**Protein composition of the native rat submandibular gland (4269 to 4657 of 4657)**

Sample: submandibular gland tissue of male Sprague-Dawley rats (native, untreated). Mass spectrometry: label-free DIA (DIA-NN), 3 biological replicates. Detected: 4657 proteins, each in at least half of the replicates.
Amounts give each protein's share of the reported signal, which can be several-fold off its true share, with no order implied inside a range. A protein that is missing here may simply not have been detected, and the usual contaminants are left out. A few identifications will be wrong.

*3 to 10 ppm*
Phospholipid-transporting ATPase ABCA3 (Abca3); Monoacylglycerol lipase ABHD2 (Abhd2); ABI family member 3 binding protein (Abi3bp); Beta-1 adrenergic receptor (Adrb1); Adenylosuccinate lyase (Adsl); Adipocyte enhancer-binding protein 1 (Aebp1); Actin filament-associated protein 1 (Afap1); AFG3 (ATPase family gene 3)-like 1 (Afg3l1); Protein argonaute-1 (Ago4); Cytosolic carboxypeptidase 1 (Agtpbp1); Aryl hydrocarbon receptor (Ahr); A-kinase anchor protein 13 (Akap13); Dol-P-Glc:Glc(2)Man(9)GlcNAc(2)-PP-Dol alpha-1,2-glucosyltransferase (Alg10b).
Mannosyltransferase (Alg12); Ankyrin repeat and LEM domain-containing protein 2 (Ankle2); Serine/threonine-protein phosphatase 6 regulatory ankyrin repeat subunit A (Ankrd28); Annexin A8 (Anxa8); Serum amyloid P-component (Apcs); Rho GTPase-activating protein 12 (Arhgap12); Rho guanine nucleotide exchange factor 10 (Arhgef10); Rho guanine nucleotide exchange factor 17 (Arhgef17); Rho guanine nucleotide exchange factor 37 (Arhgef37); Rho guanine nucleotide exchange factor 40 (Arhgef40); ADP-ribosylation factor-like protein 15 (Arl15); Armadillo repeat-containing X-linked protein 3 (Armcx3); Armadillo-like helical domain containing 3 (Armh3).
Arsenite methyltransferase (As3mt); ASH2 like histone lysine methyltransferase complex subunit (Ash2l); Attractin (Atrn); Ataxin-10 (Atxn10); BAG family molecular chaperone regulator 4 (Bag4); Tyrosine-protein kinase BAZ1B (Baz1b); Breast cancer anti-estrogen resistance protein 1 (Bcar1); B-cell lymphoma/leukemia 10 (Bcl10); Bridge-like lipid transfer protein family member 3B (Bltp3b); Bola2; BLOC-1-related complex subunit 6 (Borcs6); Lys-63-specific deubiquitinase BRCC36 (Brcc3); Similar to human chromosome 14 open reading frame 119 (C15h14orf119).
Complement C1s subcomponent (C1s); Calcium/calmodulin-dependent protein kinase kinase 1 (Camkk1); Calpain-7 (Capn7); Coiled-coil domain containing 28A (Ccdc28a); Ccnt1; Translation initiation factor eIF2 assembly protein (Cdc123); non-specific serine/threonine protein kinase (Cdc42bpg); CDKN2A-interacting protein (Cdkn2aip); Centrosomal protein 131 (Cep131); Centrosomal protein 170B (Cep170b); Chromosome alignment-maintaining phosphoprotein 1 (Champ1); Coiled-coil-helix-coiled-coil-helix domain containing 5 (Chchd5); Chromodomain-helicase-DNA-binding protein 8 (Chd8).
Inhibitor of nuclear factor kappa-B kinase subunit alpha (Chuk); Cytosolic iron-sulfur assembly component 2B (Ciao2b); Protein capicua homolog (Cic); Chloride channel CLIC-like protein 1 (Clcc1); H(+)/Cl(-) exchange transporter 3 (Clcn3); C-type lectin domain containing 16A (Clec16a); Calmin (Clmn); Citramalyl-CoA lyase, mitochondrial (Clybl); Consortin, connexin sorting protein (Cnst); Collagen type XII alpha 1 chain (Col12a1); COP9 signalosome complex subunit 4 (Cops4); Atypical kinase COQ8B, mitochondrial (Coq8b); Carboxypeptidase N subunit 2 (Cpn2).
Dihydropyrimidinase-related protein 1 (Crmp1); Alpha-crystallin B chain (Cryab); Ketimine reductase mu-crystallin (Crym); Colony stimulating factor 1 receptor (Csf1r); Cystatin E/M (Cst6); RNA polymerase II subunit A C-terminal domain phosphatase (Ctdp1); Cullin 2 (Cul2); Protein CUSTOS (Custos); Spliceosome-associated protein CWC27 homolog (Cwc27); NADH-cytochrome b5 reductase 2 (Cyb5r2); Cytoplasmic FMR1-interacting protein (Cyfip2); Sterol 26-hydroxylase, mitochondrial (Cyp27a1); DDB1- and CUL4-associated factor 11 (Dcaf11).
5'-(N(7)-methylguanosine 5'-triphospho)-[mRNA] hydrolase (Dcp1a); DDHD domain containing 2 (Ddhd2); RNA helicase (Ddx47); DENN domain-containing protein 11 (Dennd11); DENN domain containing 2D (Dennd2d); DENN domain containing 6A (Dennd6a); Disco-interacting protein 2 homolog A (Dip2a); DNA methyltransferase 1-associated protein 1 (Dmap1); DnaJ homolog subfamily C member 16 (Dnajc16); Deoxynucleotidyltransferase, terminal, interacting protein 2 (Dnttip2); 2-(3-amino-3-carboxypropyl)histidine synthase subunit 1 (Dph1); dipeptidyl-peptidase IV (Dpp9); Protein C-mannosyl-transferase DPY19L1 (Dpy19l1).
Dual serine/threonine and tyrosine protein kinase (Dstyk); Dishevelled segment polarity protein 2 (Dvl2); Ephrin-B2 (Efnb2); E74 like ETS transcription factor 1 (Elf1); Elongin-A (Eloa); ER membrane protein complex subunit 2 (Emc2); Ectonucleoside triphosphate diphosphohydrolase 7 (Entpd7); EGF domain-specific O-linked N-acetylglucosamine transferase (Eogt); Protein 4.2 (Epb42); Epsin-2 (Epn2); Eosinophil peroxidase (Epx); Receptor tyrosine-protein kinase erbB-2 (Erbb2); ERCC excision repair 1, endonuclease non-catalytic subunit (Ercc1).
Exocyst complex component 5 (Exoc5); Exocyst complex component (Exoc6b); Coagulation factor XII (F12); 40-kDa huntingtin-associated protein (F8a1); FAT atypical cadherin 1 (Fat1); F-box protein 2 (Fbxo2); Protein fem-1 homolog A (Fem1a); FHF complex subunit HOOK-interacting protein 1B (Fhip1b); Mitochondrial fission 1 protein (Fis1); Formin 1 (Fmn1); Fragile X messenger ribonucleoprotein 1 (Fmr1); Fibronectin type III and SPRY domain containing 1-like (Fsd1l); pre-rRNA 2'-O-ribose RNA methyltransferase FTSJ3 (Ftsj3).
L-fucose mutarotase (Fuom); Galactocerebrosidase (Galc); Glucosidase, alpha; neutral C (Ganc); Guanylate-binding protein 2 (Gbp2); ADP-ribosylation factor-binding protein GGA3 (Gga3); Glutathione hydrolase 1 proenzyme (Ggt1); Guanine nucleotide-binding protein-like 3 (Gnl3); Glutamate receptor ionotropic, NMDA 2A (Grin2a); Glutathione S-transferase kappa 1 (Gstk1); General transcription factor IIE subunit 1 (Gtf2e1); PTB domain-containing engulfment adapter protein 1 (Gulp1); Glucoside xylosyltransferase 1 (Gxylt1); Histone deacetylase 3 (Hdac3).
HEAT repeat-containing protein 3 (Heatr3); Huntingtin-interacting protein 1 (Hip1); 11-beta-hydroxysteroid dehydrogenase 1 (Hsd11b1); 3-keto-steroid reductase/17-beta-hydroxysteroid dehydrogenase 7 (Hsd17b7); Hypk; Intraflagellar transport 52 (Ift52); SOSS complex subunit C (Inip); Type II inositol 1,4,5-trisphosphate 5-phosphatase (Inpp5b); Phosphatidylinositol 4,5-bisphosphate 5-phosphatase A (Inpp5j); Integrator complex subunit 5 (Ints5); Integrator complex subunit 6 (Ints6); Integrator complex subunit 7 (Ints7); IQ motif and SEC7 domain-containing protein 1 (Iqsec1).
Interleukin-1 receptor-associated kinase 1 (Irak1); Immunity-related GTPase family M protein (Irgm); Integrin subunit alpha 5 (Itga5); Integrin beta (Itgb2); Intersectin-1 (Itsn1); KN motif and ankyrin repeat domains 1 (Kank1); Potassium channel subfamily K member 6 (Kcnk6); [histone-H3]-N(6),N(6)-dimethyl-L-lysine(4) FAD-dependent demethylase (Kdm1b); Kinase D-interacting substrate of 220 kDa (Kidins220); Laminin subunit alpha 3 (Lama3); Xylosyl- and glucuronyltransferase LARGE2 (Large2); LAS1-like, ribosome biogenesis factor (Las1l); Probable D-lactate dehydrogenase, mitochondrial (Ldhd).
Inner nuclear membrane protein Man1 (Lemd3); Leukemia inhibitory factor receptor (Lifr); LIM domain-containing protein 1 (Limd1); non-specific serine/threonine protein kinase (Lmtk2); CCA tRNA nucleotidyltransferase 1, mitochondrial (LOC100911093); Lysophosphatidylcholine acyltransferase 2 (Lpcat2); Leucine-rich repeat-containing protein 26 (Lrrc26); Leucine-rich repeat-containing protein 41 (Lrrc41); Volume-regulated anion channel subunit LRRC8A (Lrrc8a); Latent-transforming growth factor beta-binding protein 4 (Ltbp4); Mitogen-activated protein kinase kinase kinase 20 (Map3k20); mitogen-activated protein kinase kinase kinase (Map3k5); Mitogen-activated protein kinase kinase kinase kinase 3 (Map4k3).
Methionine--tRNA ligase, mitochondrial (Mars2); Methyl-CpG binding domain protein 1 (Mbd1); Guanine nucleotide exchange factor DBS (Mcf2l); Induced myeloid leukemia cell differentiation protein Mcl-1 homolog (Mcl1); DNA replication licensing factor MCM3 (Mcm3); DNA replication licensing factor MCM4 (Mcm4); DNA replication licensing factor MCM6 (Mcm6); DNA replication licensing factor MCM7 (Mcm7); Mini-chromosome maintenance complex-binding protein (Mcmbp); Mediator of RNA polymerase II transcription subunit 23 (Med23); Myocyte-specific enhancer factor 2D (Mef2d); Hepatocyte growth factor receptor (Met); eEF1A lysine and N-terminal methyltransferase (Mettl13).
Mitofusin-2 (Mfn2); Monoglyceride lipase (Mgll); F-actin monooxygenase (Mical3); Mitoguardin 2 (Miga2); Meiosis regulator for oocyte development (Mios); Multimerin 2 (Mmrn2); Large ribosomal subunit protein mL49 (Mrpl49); Small ribosomal subunit protein mS25 (Mrps25); Small ribosomal subunit protein uS7m (Mrps7); Msrb3; Protein misato homolog 1 (Msto1); NADH-ubiquinone oxidoreductase chain 1 (Mt-nd1); NADH-ubiquinone oxidoreductase chain 4 (Mt-nd4).
Methylenetetrahydrofolate reductase (Mthfr); Myotubularin (Mtm1); Phosphatidylinositol-3,5-bisphosphate 3-phosphatase MTMR3 (Mtmr3); Phosphatidylinositol-3,5-bisphosphate 3-phosphatase MTMR6 (Mtmr6); Myotubularin-related protein 9 (Mtmr9); Mitochondrial poly(A) polymerase (Mtpap); Methionine synthase reductase (Mtrr); Unconventional myosin-IXb (Myo9b); RNA cytidine acetyltransferase (Nat10); Neurobeachin-like 1 (Nbeal1); Nuclear distribution protein nudE homolog 1 (Nde1); Neurofilament light polypeptide (Nefl); NHS-like 1 (Nhsl1).
NPC intracellular cholesterol transporter 1 (Npc1); Inositol polyphosphate 5-phosphatase OCRL (Ocrl); Oligophrenin-1 (Ophn1); ubiquitinyl hydrolase 1 (Otud7b); Prolyl 3-hydroxylase 1 (P3h1); Prolyl 4-hydroxylase subunit alpha 2 (P4ha2); Phosphofurin acidic cluster sorting protein 2 (Pacs2); Phosphoprotein associated with glycosphingolipid-enriched microdomains 1 (Pag1); Par-3 family cell polarity regulator beta (Pard3b); Poly(ADP-ribose) glycohydrolase (Parg); Presenilin-associated rhomboid-like protein, mitochondrial (Parl); Poly (ADP-ribose) polymerase family, member 9 (Parp9); Probable proline--tRNA ligase, mitochondrial (Pars2).
Pericentriolar material 1 (Pcm1); Phosphatidylcholine transfer protein (Pctp); 3',5'-cyclic-AMP phosphodiesterase 4D (Pde4d); Platelet-derived growth factor receptor beta (Pdgfrb); Pescadillo homolog (Pes1); Phosphoglucomutase 2-like 1 (Pgm2l1); Phagosome assembly factor 1 (Phaf1); Phosphorylated adapter RNA export protein (Phax); Pleckstrin homology-like domain family B member 1 (Phldb1); E3 SUMO-protein ligase PIAS2 (Pias2); GPI-anchor transamidase (Pigk); GPI alpha-1,4-mannosyltransferase I, stabilizing subunit (Pigx); PIH1 domain-containing protein 1 (Pih1d1).
Phosphatidylinositol 4,5-bisphosphate 3-kinase catalytic subunit beta isoform (Pik3cb); Phosphatidylinositol 3-kinase regulatory subunit alpha (Pik3r1); Phosphatidylserine decarboxylase proenzyme, mitochondrial (Pisd); Phospholipase D1 (Pld1); Pleckstrin homology domain containing A2 (Plekha2); Pleckstrin homology domain containing O2 (Plekho2); Perilipin-1 (Plin1); Procollagen-lysine,2-oxoglutarate 5-dioxygenase 1 (Plod1); Multifunctional procollagen lysine hydroxylase and glycosyltransferase LH3 (Plod3); DNA polymerase delta catalytic subunit (Pold1); DNA-directed RNA polymerase II subunit GRINL1A (Polr2m); DNA-directed RNA polymerase III subunit RPC6 (Polr3f); Proteasome maturation protein (Pomp).
POU domain, class 2, transcription factor 1 (Pou2f1); Protein phosphatase 1 regulatory subunit 14B (Ppp1r14b); Proline rich mitotic checkpoint control factor (Prcc); Prostasin (Prss8); 26S proteasome non-ATPase regulatory subunit 12 (Psmd12); Prostaglandin E synthase 2 (Ptges2); Prostaglandin G/H synthase 1 (Ptgs1); Tyrosine-protein phosphatase non-receptor type 12 (Ptpn12); protein-tyrosine-phosphatase (Ptpn18); Tyrosine-protein phosphatase non-receptor type (Ptpn3); Receptor-type tyrosine-protein phosphatase epsilon (Ptpre); Receptor-type tyrosine-protein phosphatase F (Ptprf); protein-tyrosine-phosphatase (Ptprg).
PWP1 homolog, endonuclein (Pwp1); PX domain-containing protein kinase-like protein (Pxk); Queuosine 5'-phosphate N-glycosylase/hydrolase (Qng1); Queuine tRNA-ribosyltransferase accessory subunit 2 (Qtrt2); Rab GTPase-binding effector protein 1 (Rabep1); RB1-inducible coiled-coil protein 1 (Rb1cc1); RNA-binding protein 15 (Rbm15); REST corepressor 1 (Rcor1); Retinol dehydrogenase 10 (Rdh10); Fam134c protein (Retreg3); Inactive rhomboid protein 1 (Rhbdf1); RNA helicase (Rig1); E3 ubiquitin-protein ligase RING1 (Ring1).
RAD50-interacting protein 1 (Rint1); Serine/threonine-protein kinase RIO2 (Riok2); Ribosomal oxygenase 2 (Riox2); Ring finger protein 113A2 (Rnf113a2); E3 ubiquitin protein ligase (Rnf20); mRNA-capping enzyme (Rngtt); RNA polymerase II-associated protein 1 (Rpap1); Regulation of nuclear pre-mRNA domain containing 2 (Rprd2); Ribosomal protein S6 kinase (Rps6ka5); Ras-responsive element-binding protein 1 (Rreb1); Serine/Arginine-related protein 53 (Rsrc1); Deoxynucleoside triphosphate triphosphohydrolase SAMHD1 (Samhd1); UBL fusion protein SDE2 (Sde2).
Short chain dehydrogenase/reductase family 39U, member 1 (Sdr39u1); SEC14-like protein 1 (Sec14l1); SEC14-like lipid binding 4 (Sec14l4); SUMO specific peptidase 3 (Senp3); Serine incorporator 5 (Serinc5); SEC14 domain and spectrin repeat-containing protein 1 (Sestd1); Splicing factor 3B subunit 6 (Sf3b6); SH3 domain-binding protein 1 (Sh3bp1); Sialoadhesin (Siglec1); Paired amphipathic helix protein Sin3a (Sin3a); Solute carrier family 22, member 15 (Slc22a15); Solute carrier family 25, member 35 (Slc25a35); Solute carrier family 26 member 6 (Slc26a6).
Proton-coupled amino acid transporter 1 (Slc36a1); Proton-coupled folate transporter (Slc46a1); Sodium/glucose cotransporter 1 (Slc5a1); Schlafen family member 5 (Slfn5); Sms; Sorting nexin-4 (Snx4); Sorting nexin 7 (Snx7); Transcription factor Sp1 (Sp1); Cytospin-A (Specc1l); Spen family transcriptional repressor (Spen); SPRY domain-containing protein 4 (Spryd4); Serine and arginine rich splicing factor 4 (Srsf4); StAR-related lipid transfer protein 7, mitochondrial (Stard7).
Serine/threonine-protein kinase 10 (Stk10); non-specific serine/threonine protein kinase (Stk4); Syntaxin binding protein 3 (Stxbp3); Sumf2; Synapsin-1 (Syn1); Substance-P receptor (Tacr1); Transcription initiation factor TFIID subunit 6 (Taf6); Transmembrane anterior posterior transformation 1 (Tapt1); TBC1 domain family member 13 (Tbc1d13); TBC1 domain family, member 2B (Tbc1d2b); Transcription factor CP2 (Tfcp2); Transcription factor CP2-like 1 (Tfcp2l1); Tuftelin-interacting protein 11 (Tfip11).
THO complex subunit 5 homolog (Thoc5); Mitochondrial import inner membrane translocase subunit Tim9 (Timm9); Transmembrane and coiled-coil domain family 3 (Tmcc3); Transmembrane protein 201 (Tmem201); Transmembrane protein 245 (Tmem245); Sigma intracellular receptor 2 (Tmem97); Tensin 2 (Tns2); DNA topoisomerase (Top3b); Torsin-1A (Tor1a); Torsin (Tor1b); Taperin (Tprn); Translocation associated membrane protein 2 (Tram2); Trafficking protein particle complex subunit 6B (Trappc6b).
tRNA dimethylallyltransferase (Trit1); tRNA (adenine(58)-N(1))-methyltransferase catalytic subunit TRMT61A (Trmt61a); Mitochondrial tRNA-specific 2-thiouridylase 1 (Trmu); Transformation/transcription domain-associated protein (Trrap); tRNA-splicing endonuclease subunit Sen34 (Tsen34); U5 small nuclear ribonucleoprotein TSSC4 (Tssc4); Ttc33; Gamma-tubulin complex component (Tubgcp2); Tubulin gamma complex component 3 (Tubgcp3); Thioredoxin domain containing 11 (Txndc11); Thioredoxin domain-containing protein 15 (Txndc15); Thioredoxin-interacting protein (Txnip); Upstream-binding protein 1 (Ubp1).
E3 ubiquitin-protein ligase (Ubr3); UBX domain protein 6 (Ubxn6); UEV and lactate/malate dehyrogenase domains (Uevld); Protein unc-93 homolog B1 (Unc93b1); UPF3B, regulator of nonsense mediated mRNA decay (Upf3b); Protein NNX3 (Uri1); Vesicle transport protein USE1 (Use1); ubiquitinyl hydrolase 1 (Usp43); UTP14A small subunit processome component (Utp14a); Vacuolar protein sorting-associated protein 33B (Vps33b); Serine/threonine-protein kinase VRK3 (Vrk3); WW domain containing adaptor with coiled-coil (Wac); tryptophan--tRNA ligase (Wars2).
WD repeat domain 20 (Wdr20); WD repeat-containing protein 43 (Wdr43); DNA 3'-5' helicase (Wrn); E3 ubiquitin-protein ligase XIAP (Xiap); Zinc finger and BTB domain-containing protein 7B (Zbtb7b); Zinc finger CCCH-type containing 4 (Zc3h4); Zinc finger TRAF-type-containing protein 1 (Zftraf1); Zinc fingers and homeoboxes protein 2 (Zhx2); Zinc finger, MYND-type containing 8 (Zmynd8); Zinc finger, SWIM-type containing 8 (Zswim8).

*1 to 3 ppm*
E3 ubiquitin-protein ligase AMFR (Amfr); Collagen alpha-5(VI) chain (Col6a5); Coagulation factor V (F5); Inverted formin-2 (Inf2); E3 ubiquitin-protein ligase MARCHF5 (Marchf5); Germinal-center associated nuclear protein (Mcm3ap); 1-phosphatidylinositol 3-phosphate 5-kinase (Pikfyve); Phosphatidylinositol 5-phosphate 4-kinase type-2 beta (Pip4k2b); Proline rich 12 (Prr12); E3 ubiquitin-protein ligase RNF130 (Rnf130); E3 ubiquitin-protein ligase RNF170 (Rnf170); Selenoprotein M (Selenom); Sarcoglycan, delta (Sgcd); Slc5a9; Palmitoyltransferase (Zdhhc13).